## TXN Thioredoxin, Oryctolagus cuniculus

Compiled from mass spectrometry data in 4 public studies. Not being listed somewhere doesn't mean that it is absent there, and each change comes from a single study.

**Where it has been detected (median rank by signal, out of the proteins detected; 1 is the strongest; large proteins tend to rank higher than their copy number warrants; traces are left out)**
heart left ventricle	#510 of 4300 (1 study)
liver	#770 of 1100 (1 study)
adipose-derived mesenchymal stem cells	#1100 of 1800 (1 study)

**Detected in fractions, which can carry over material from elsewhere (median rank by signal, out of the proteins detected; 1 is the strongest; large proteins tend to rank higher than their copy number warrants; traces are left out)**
brain, extracellular vesicles	#350 of 1600 (1 study)